Sox C-terminal domain-containing protein (PF3D7_1138000), Plasmodium falciparum

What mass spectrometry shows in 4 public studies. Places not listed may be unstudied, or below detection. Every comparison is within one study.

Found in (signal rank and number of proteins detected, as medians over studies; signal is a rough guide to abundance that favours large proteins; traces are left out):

  gametocytes — #1900 of 4300 (1 study)
  cultured cells (Plasmodium falciparum with Homo sapiens) — #1500 of 2500 (1 study)
  cultured cells — #2400 of 3900 (2 studies, 2300 to 2500)

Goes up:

  DPL deletion vs wild type, day 9 [Plasmodium falciparum IGP2 gametocytes in cultured human red blood cells]: 1.6× (n=4)

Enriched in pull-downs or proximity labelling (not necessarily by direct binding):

  PfSAMS-GFP-BirA pull-down vs wild-type NF54 control pull-down [streptavidin pull-downs from schizont-stage Plasmodium falciparum NF54 parasites cultured in human erythrocytes]: quantified only in PfSAMS BioID (n=3)